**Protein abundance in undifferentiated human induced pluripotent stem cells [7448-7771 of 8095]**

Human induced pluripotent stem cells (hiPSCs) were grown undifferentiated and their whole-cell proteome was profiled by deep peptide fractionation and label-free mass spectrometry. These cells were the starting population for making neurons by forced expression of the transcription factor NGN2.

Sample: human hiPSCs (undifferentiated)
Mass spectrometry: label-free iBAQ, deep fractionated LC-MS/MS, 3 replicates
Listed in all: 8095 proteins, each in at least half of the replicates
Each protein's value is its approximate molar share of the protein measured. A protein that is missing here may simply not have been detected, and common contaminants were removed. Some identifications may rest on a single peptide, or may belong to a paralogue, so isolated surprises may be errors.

GKAP1	0.47 ppm, found in 2 of 3
TBC1D9	0.47 ppm
AADAT	0.47 ppm
PCDH9	0.47 ppm
MTFR2	0.47 ppm, found in 2 of 3
HRC	0.47 ppm, found in 2 of 3
ZXDC	0.47 ppm, found in 2 of 3
SERPINF1	0.47 ppm, found in 2 of 3
PEX5L	0.47 ppm, found in 2 of 3
TMEM242	0.47 ppm, found in 2 of 3
GRAMD4	0.47 ppm
THBS4	0.46 ppm
VWA5B2	0.46 ppm
SIRT6	0.46 ppm, found in 2 of 3
ZNF526	0.46 ppm
MMTAG2	0.46 ppm, found in 2 of 3
UTF1	0.46 ppm
GK2	0.46 ppm, found in 2 of 3
ZNF181	0.46 ppm
LETMD1	0.46 ppm
IFT43	0.46 ppm, found in 2 of 3
UBL3	0.46 ppm, found in 2 of 3
ANPEP	0.46 ppm, found in 2 of 3
PNPLA2	0.46 ppm, found in 2 of 3
ATXN1L	0.46 ppm
E2F6	0.45 ppm, found in 2 of 3
RGP1	0.45 ppm, found in 2 of 3
DYRK2	0.45 ppm
OTUD7A	0.45 ppm
SERPINB8	0.45 ppm, found in 2 of 3
RNASET2	0.45 ppm
OSBPL5	0.45 ppm
TMEM30B	0.45 ppm, found in 2 of 3
NANP	0.45 ppm, found in 2 of 3
STMN4	0.45 ppm
AKAP11	0.44 ppm
OSBPL2	0.44 ppm
ERCC6	0.44 ppm
GTF3A	0.44 ppm, found in 2 of 3
PIGO	0.44 ppm, found in 2 of 3
MED31	0.44 ppm, found in 2 of 3
ERICH1	0.44 ppm, found in 2 of 3
ILRUN	0.44 ppm, found in 2 of 3
ZBTB39	0.44 ppm, found in 2 of 3
RUNDC3B	0.44 ppm, found in 2 of 3
TMEM260	0.44 ppm, found in 2 of 3
FAM13A	0.44 ppm, found in 2 of 3
SCUBE3	0.43 ppm
C9orf72	0.43 ppm
SECISBP2L	0.43 ppm
FAM20C	0.43 ppm
AEBP2	0.43 ppm, found in 2 of 3
JMY	0.43 ppm
CLDN3	0.43 ppm, found in 2 of 3
RCBTB2	0.43 ppm, found in 2 of 3
DCAF12L1	0.43 ppm, found in 2 of 3
FASTK	0.43 ppm
AURKAIP1	0.43 ppm, found in 2 of 3
TXNIP	0.43 ppm
ZFYVE27	0.43 ppm
SMDT1	0.43 ppm, found in 2 of 3
TMEM168	0.43 ppm
EPB41L4A	0.43 ppm
TAF9	0.43 ppm, found in 2 of 3
KCNB2	0.42 ppm
HS6ST1	0.42 ppm, found in 2 of 3
TMEM59	0.42 ppm, found in 2 of 3
PGBD5	0.42 ppm, found in 2 of 3
ZNF845	0.42 ppm, found in 2 of 3
KCTD17	0.42 ppm, found in 2 of 3
AMBRA1	0.42 ppm, found in 2 of 3
RTN4R	0.42 ppm, found in 2 of 3
RIGI	0.42 ppm, found in 2 of 3
ADCY5	0.42 ppm
HOMER2	0.42 ppm
ROR2	0.42 ppm, found in 2 of 3
RLIM	0.41 ppm, found in 2 of 3
RASA4	0.41 ppm, found in 2 of 3
LNX2	0.41 ppm
EFHC1	0.41 ppm, found in 2 of 3
NEURL1	0.41 ppm
LONP2	0.41 ppm
TMEM39A	0.41 ppm, found in 2 of 3
TMEM161B	0.41 ppm
LIN7B	0.41 ppm, found in 2 of 3
RFFL	0.41 ppm, found in 2 of 3
KPNA7	0.41 ppm, found in 2 of 3
SLC1A1	0.41 ppm
CTC1	0.41 ppm
ADAM15	0.41 ppm
YIPF4	0.41 ppm, found in 2 of 3
MMP23B	0.41 ppm, found in 2 of 3
RIC1	0.41 ppm
HSPB6	0.41 ppm, found in 2 of 3
ZNF580	0.4 ppm
NFAT5	0.4 ppm
LARP1B	0.4 ppm, found in 2 of 3
FBXL6	0.4 ppm, found in 2 of 3
CHSY1	0.4 ppm, found in 2 of 3
TRIM9	0.4 ppm, found in 2 of 3
TMCO6	0.4 ppm, found in 2 of 3
USP38	0.4 ppm, found in 2 of 3
BEND5	0.4 ppm, found in 2 of 3
TSSK1B	0.4 ppm, found in 2 of 3
OLFML2A	0.4 ppm, found in 2 of 3
RIMS4	0.4 ppm, found in 2 of 3
ARHGAP11A	0.4 ppm, found in 2 of 3
PTPRO	0.4 ppm
SKI	0.4 ppm
ZNF709	0.4 ppm
TSPAN33	0.4 ppm
ZNF398	0.4 ppm
USP6NL	0.4 ppm, found in 2 of 3
RNF146	0.4 ppm, found in 2 of 3
BICDL2	0.4 ppm
IRF9	0.4 ppm
CRYBG3	0.4 ppm, found in 2 of 3
BTN1A1	0.39 ppm
SLITRK3	0.39 ppm
NATD1	0.39 ppm, found in 2 of 3
ZNF625	0.39 ppm, found in 2 of 3
FGFR4	0.39 ppm
ARRDC1	0.39 ppm, found in 2 of 3
SCARF2	0.39 ppm, found in 2 of 3
LOXL1	0.39 ppm
NCOA4	0.39 ppm, found in 2 of 3
WLS	0.39 ppm, found in 2 of 3
EPS8L2	0.39 ppm, found in 2 of 3
CCND1	0.39 ppm, found in 2 of 3
TNKS	0.38 ppm
PTPN14	0.38 ppm
TICRR	0.38 ppm, found in 2 of 3
SIX6	0.38 ppm, found in 2 of 3
MKNK1	0.38 ppm, found in 2 of 3
RPP21	0.38 ppm
PEX10	0.38 ppm
LPCAT2	0.38 ppm
NICOL1	0.38 ppm
TMEM129	0.38 ppm, found in 2 of 3
LYSMD2	0.38 ppm, found in 2 of 3
PRRT4	0.38 ppm
GTF2H5	0.38 ppm, found in 2 of 3
TTLL1	0.38 ppm, found in 2 of 3
BBS9	0.38 ppm
FAM110B	0.38 ppm
ZNF850	0.38 ppm, found in 2 of 3
RRAGB	0.38 ppm
TMEM9B	0.38 ppm, found in 2 of 3
PPARD	0.38 ppm
KIF26B	0.37 ppm, found in 2 of 3
PRKD1	0.37 ppm, found in 2 of 3
CAB39L	0.37 ppm, found in 2 of 3
BCAR3	0.37 ppm, found in 2 of 3
BBLN	0.37 ppm, found in 2 of 3
CD14	0.37 ppm, found in 2 of 3
GATAD1	0.37 ppm, found in 2 of 3
TRAPPC2B	0.37 ppm, found in 2 of 3
TSKU	0.37 ppm, found in 2 of 3
DNAJC30	0.37 ppm, found in 2 of 3
PKP1	0.37 ppm, found in 2 of 3
CCDC32	0.37 ppm
TULP4	0.37 ppm
IFT46	0.37 ppm, found in 2 of 3
FBXL20	0.37 ppm, found in 2 of 3
INO80B	0.37 ppm, found in 2 of 3
PPP1R13B	0.36 ppm
CCPG1	0.36 ppm, found in 2 of 3
MAP3K12	0.36 ppm, found in 2 of 3
LRRC45	0.36 ppm
SSC4D	0.36 ppm
DCUN1D4	0.36 ppm, found in 2 of 3
MCRIP2	0.36 ppm, found in 2 of 3
CEP120	0.36 ppm
FAM219A	0.36 ppm, found in 2 of 3
C2CD3	0.36 ppm
L3HYPDH	0.36 ppm, found in 2 of 3
DUSP22	0.36 ppm, found in 2 of 3
ISG15	0.36 ppm, found in 2 of 3
BICRA	0.36 ppm, found in 2 of 3
BTBD10	0.36 ppm, found in 2 of 3
FBXL3	0.36 ppm, found in 2 of 3
TMLHE	0.36 ppm
GRIA2	0.36 ppm
NPRL2	0.36 ppm, found in 2 of 3
EPHA3	0.36 ppm, found in 2 of 3
NYAP1	0.36 ppm
CHAT	0.36 ppm, found in 2 of 3
EPHA5	0.35 ppm, found in 2 of 3
CEP68	0.35 ppm, found in 2 of 3
SCGB1D2	0.35 ppm, found in 2 of 3
TPRA1	0.35 ppm, found in 2 of 3
SGO2	0.35 ppm, found in 2 of 3
DEF6	0.35 ppm, found in 2 of 3
KCTD16	0.35 ppm, found in 2 of 3
SLC25A25	0.35 ppm
PKDCC	0.35 ppm, found in 2 of 3
TLCD3B	0.35 ppm
HS3ST2	0.35 ppm, found in 2 of 3
PARP12	0.34 ppm, found in 2 of 3
PRKX	0.34 ppm, found in 2 of 3
NRBP2	0.34 ppm, found in 2 of 3
ATXN7L3	0.34 ppm, found in 2 of 3
PPP1R3D	0.34 ppm
VPS37B	0.34 ppm, found in 2 of 3
SPON1	0.34 ppm, found in 2 of 3
SOBP	0.34 ppm
BBX	0.34 ppm
MPND	0.33 ppm
HELZ2	0.33 ppm
CCND3	0.33 ppm, found in 2 of 3
KCNC2	0.33 ppm, found in 2 of 3
FNIP1	0.33 ppm, found in 2 of 3
TMEM102	0.33 ppm
ZC3H6	0.33 ppm, found in 2 of 3
MFSD11	0.33 ppm
DPP10	0.33 ppm, found in 2 of 3
ZNF407	0.33 ppm
TGFB3	0.33 ppm, found in 2 of 3
AKAP6	0.33 ppm, found in 2 of 3
LRP12	0.33 ppm
CRTC2	0.33 ppm, found in 2 of 3
PTPRM	0.33 ppm, found in 2 of 3
EBAG9	0.33 ppm
FAM76A	0.33 ppm, found in 2 of 3
KCNB1	0.33 ppm, found in 2 of 3
GLT1D1	0.33 ppm, found in 2 of 3
SYNGAP1	0.32 ppm
ZNF566	0.32 ppm
LZTS3	0.32 ppm
SLC4A10	0.32 ppm, found in 2 of 3
P3H4	0.32 ppm, found in 2 of 3
C2CD4C	0.32 ppm, found in 2 of 3
ADAM22	0.32 ppm
ACSS1	0.32 ppm
ARHGAP27	0.32 ppm, found in 2 of 3
DAGLA	0.32 ppm, found in 2 of 3
CPXM2	0.32 ppm, found in 2 of 3
ANO8	0.32 ppm, found in 2 of 3
FAN1	0.32 ppm, found in 2 of 3
HS6ST2	0.32 ppm
TPCN1	0.32 ppm, found in 2 of 3
BICRAL	0.32 ppm, found in 2 of 3
RNF139	0.32 ppm
MAPK8IP1	0.32 ppm, found in 2 of 3
TAB3	0.32 ppm, found in 2 of 3
NLK	0.32 ppm, found in 2 of 3
ALKBH6	0.32 ppm, found in 2 of 3
STRIP2	0.31 ppm, found in 2 of 3
DXO	0.31 ppm
CDKN1C	0.31 ppm, found in 2 of 3
UNC5C	0.31 ppm, found in 2 of 3
CCDC141	0.31 ppm
SDHAF2	0.31 ppm, found in 2 of 3
CSPG4	0.31 ppm, found in 2 of 3
MAP3K1	0.31 ppm
TUBA3E	0.31 ppm, found in 2 of 3
HCN2	0.31 ppm
TMEM92	0.31 ppm, found in 2 of 3
APEX2	0.31 ppm, found in 2 of 3
PTPRN	0.3 ppm
TOX3	0.3 ppm, found in 2 of 3
ZBTB2	0.3 ppm, found in 2 of 3
CTSF	0.3 ppm, found in 2 of 3
TTBK2	0.3 ppm
KLHDC7A	0.3 ppm, found in 2 of 3
LAMA4	0.3 ppm, found in 2 of 3
CMTM4	0.3 ppm, found in 2 of 3
ZFAND2B	0.3 ppm, found in 2 of 3
BAD	0.3 ppm
BLOC1S2	0.3 ppm, found in 2 of 3
PNMA3	0.3 ppm, found in 2 of 3
DYNC2LI1	0.3 ppm, found in 2 of 3
TTLL7	0.3 ppm, found in 2 of 3
KRIT1	0.3 ppm
PLEKHH1	0.3 ppm, found in 2 of 3
UNC5D	0.3 ppm, found in 2 of 3
UBOX5	0.3 ppm
ZNF521	0.3 ppm
TBC1D31	0.3 ppm, found in 2 of 3
CNIH3	0.3 ppm, found in 2 of 3
TIMP3	0.29 ppm, found in 2 of 3
COQ7	0.29 ppm, found in 2 of 3
TRIM4	0.29 ppm, found in 2 of 3
NRSN2	0.29 ppm, found in 2 of 3
RTN4RL2	0.29 ppm
FBN1	0.29 ppm, found in 2 of 3
TUBGCP5	0.29 ppm, found in 2 of 3
CPNE8	0.29 ppm, found in 2 of 3
KDF1	0.29 ppm, found in 2 of 3
ATP11B	0.29 ppm, found in 2 of 3
AOC3	0.29 ppm
GRIK3	0.29 ppm, found in 2 of 3
GPS2	0.29 ppm, found in 2 of 3
RGS10	0.29 ppm, found in 2 of 3
IFT70A	0.29 ppm, found in 2 of 3
CPNE4	0.29 ppm
ARSA	0.29 ppm
NR3C1	0.29 ppm, found in 2 of 3
ARNT2	0.29 ppm, found in 2 of 3
DNAH1	0.29 ppm, found in 2 of 3
MAML3	0.29 ppm
ZFP90	0.28 ppm, found in 2 of 3
ESRRG	0.28 ppm, found in 2 of 3
UNC5B	0.28 ppm
NLGN1	0.28 ppm
G2E3	0.28 ppm, found in 2 of 3
ZNRF1	0.28 ppm, found in 2 of 3
IPPK	0.28 ppm, found in 2 of 3
PRDM14	0.28 ppm, found in 2 of 3
PLEKHM2	0.28 ppm, found in 2 of 3
FOXP4	0.28 ppm, found in 2 of 3
ECHDC3	0.28 ppm, found in 2 of 3
YPEL5	0.28 ppm, found in 2 of 3
HPS3	0.28 ppm, found in 2 of 3
MAP3K10	0.28 ppm, found in 2 of 3
CEP57	0.28 ppm
DLGAP2	0.28 ppm, found in 2 of 3
SLC25A26	0.28 ppm
SHANK1	0.28 ppm, found in 2 of 3
TSPAN5	0.28 ppm, found in 2 of 3
KCTD20	0.28 ppm, found in 2 of 3
SLC9A7	0.28 ppm, found in 2 of 3
GAREM2	0.28 ppm, found in 2 of 3
OSCP1	0.28 ppm